Triticum aestivum A0A3B6ASA5 – Superoxide dismutase

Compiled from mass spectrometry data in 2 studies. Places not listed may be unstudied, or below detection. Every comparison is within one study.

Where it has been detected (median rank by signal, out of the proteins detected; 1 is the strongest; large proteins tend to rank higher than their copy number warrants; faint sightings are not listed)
- leaf | #1300 of 4100 (1 study)

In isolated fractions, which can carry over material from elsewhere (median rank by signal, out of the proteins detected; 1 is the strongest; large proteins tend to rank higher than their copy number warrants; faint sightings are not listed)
- grain flour, albumin/globulin extract | #93 of 430 (1 study)

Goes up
- drought (20% PEG-6000, 8 days) vs control [leaves of hydroponically grown wheat seedlings (cultivar Leningradskaya 6)]: 1.5× (n=3)